**APZ42_015976 (60S ribosomal protein L17), Daphnia magna**

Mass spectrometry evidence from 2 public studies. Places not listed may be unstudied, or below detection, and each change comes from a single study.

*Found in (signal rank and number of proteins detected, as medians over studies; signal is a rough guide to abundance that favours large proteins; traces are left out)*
- whole organism — no. 420 of 2300 (1 study)
- whole body — no. 590 of 4400 (1 study)
- gut — no. 940 of 5000 (1 study)